Zinc finger TRAF-type-containing protein 1 (Zftraf1) in Mus musculus

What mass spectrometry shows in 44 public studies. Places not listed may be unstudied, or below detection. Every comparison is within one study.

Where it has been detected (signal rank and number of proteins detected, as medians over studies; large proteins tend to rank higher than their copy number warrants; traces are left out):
• primary myoblasts: #1400 of 6000 (1 study)
• ovary: #2300 of 7900 (1 study)
• microglia: #2800 of 8500 (2 studies, 2700 to 3000)
• testis: #3300 of 8400 (3 studies, 1300 to 4100)
• Hepa 1-6 cells: #3500 of 7800 (1 study)
• T-cell blasts: #2700 of 4100 (1 study)
• skeletal muscle: #3100 of 5300 (2 studies, 360 to 5900)
• primary neurons: #4200 of 9200 (1 study)
• podocytes: #3800 of 7400 (1 study)
• spinal cord macrophages: #4200 of 8400 (1 study)
• brown adipose tissue: #4100 of 7900 (1 study)
• visceral adipose tissue: #4300 of 8700 (1 study)
• fibroblasts: #4200 of 7900 (1 study)
• spinal cord stem cell cultures: #4100 of 7700 (1 study)
• subcutaneous adipose tissue: #4500 of 8700 (1 study)
• hippocampal neurons: #4400 of 8000 (1 study)
• lung adenocarcinoma cells: #3800 of 5500 (1 study)
• thymus: #4700 of 8000 (1 study)
• C2C12 cells: #4500 of 7200 (1 study)
• hepatoma cells: #4900 of 8600 (1 study)
• kidney: #4600 of 7500 (2 studies, 4100 to 5100)
• embryonic fibroblasts: #4400 of 6900 (4 studies, 2800 to 4900)
• CD8+ T cells: #4400 of 6500 (1 study)
• cortical neurons: #4800 of 7700 (2 studies, 4400 to 5300)
• pancreas: #5100 of 7900 (1 study)
• blood progenitor cells: #5200 of 8300 (1 study)
• muscle stem cells: #4800 of 6900 (1 study)
• brain endothelial cells: #5000 of 7200 (1 study)
• lung: #5800 of 9100 (3 studies, 5600 to 5900)
• liver: #5700 of 8600 (3 studies)

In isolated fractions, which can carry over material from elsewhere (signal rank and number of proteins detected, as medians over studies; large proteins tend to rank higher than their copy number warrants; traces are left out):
• C2C12 cells, nucleus: #1500 of 5800 (1 study)

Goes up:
• mouse EPP2 pancreatic cancer cells with doxycycline-induced Cas9 | 50 nM rapamycin (40 h) vs DMSO in control cells | 1.5x (n=5)
• mouse EPP2 pancreatic cancer cells with doxycycline-induced Cas9 | 50 nM rapamycin (40 h) vs DMSO in Ctu1 knockout cells | 1.8x (n=5)
• mouse EPP2 pancreatic cancer cells with doxycycline-induced Cas9 | 50 nM rapamycin (40 h) vs DMSO in Elp3 knockout cells | 1.8x (n=5)
• NIH 3T3 mouse fibroblasts embedded in 3D collagen type I matrices | anoxia vs normoxia, both in soft collagen matrix | 3x (n=3)

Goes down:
• primary B cells from mouse lymph nodes | activated vs naive | 2.3x (n=3)
• B cells purified from lymph nodes of adult C57BL/6 mice | anti-CD40 + IL-4 (40 h) vs naive | 1.9x (n=3)
• B cells purified from lymph nodes of adult C57BL/6 mice | anti-IgM (40 h) vs naive | 1.5x (n=3)
• B cells purified from lymph nodes of adult C57BL/6 mice | anti-IgM + anti-CD40 + IL-4 (40 h) vs naive | 1.6x (n=3)
• mouse embryonic fibroblasts and early iPSC colonies during reprogramming with Yamanaka factors | CYLD-deficient vs wild-type, day 4 of reprogramming | 2x (n=3)
• kidney of C57BL/6J mice | 4 weeks vs 1 week of age | 1.9x (n=10)
• liver of mice | liver-specific Lonp1 knockout vs wild type | 1.6x (n=3)
• oocyte-like cells (mini-oocytes) induced in culture from mouse embryonic stem cells vs fully grown oocytes collected from ovaries of mice | 8F mini-oocytes (day 21) vs in vivo fully grown oocytes | quantified only in In vivo oocytes (n=3)